# DUF19 domain-containing protein (CELE_F55B11.3) in Caenorhabditis elegans

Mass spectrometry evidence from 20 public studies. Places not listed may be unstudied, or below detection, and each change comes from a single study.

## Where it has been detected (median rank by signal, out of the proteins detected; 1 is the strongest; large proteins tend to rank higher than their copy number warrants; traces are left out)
• whole body | rank 920 of 4900 (6 studies, 490 to 1800)
• adult worm | rank 790 of 2100 (1 study)
• whole animal | rank 1300 of 4700 (4 studies, 990 to 1700)
• whole worm | rank 760 of 1400 (1 study)
• whole organism | rank 1300 of 3800 (7 studies, 500 to 3400)
• young adult | rank 2100 of 5400 (1 study)

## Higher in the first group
• adult day 10 vs adult day 1, in single whole adult Caenorhabditis elegans worms: 2.6× (n=10)
• adult day 5 vs adult day 1, in single whole adult Caenorhabditis elegans worms: 2.3× (n=11)
• day 6 vs day 0, wild type, in insoluble protein aggregates from Caenorhabditis elegans: 2.2× (n=3)
• day 15 vs day 1 of adulthood, wild type, in whole adult C. elegans worms: 2× (n=4)
• adult day 12 vs adult day 2, both control RNAi, in whole adult Caenorhabditis elegans worms fed E. coli HT115: 1.7× (n=5)
• cisplatin (300 ug/ml, 6 h) vs untreated, in 1-day-old adult Caenorhabditis elegans wild-type worms: 1.9× (n=4)

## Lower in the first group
• mobility class C vs mobility class A, in single whole aged Caenorhabditis elegans worms: 1.6× (n=10)
• daf-2(e1370) vs wild type, both at day 15 of adulthood, in whole adult C. elegans worms: 1.6× (n=4)
• 200 µg/mL silica nanoparticles vs water mock control, in whole 4-day-old adult Caenorhabditis elegans EG1285 unc-47p::GFP GABAergic reporter worms: 1.5× (n=6)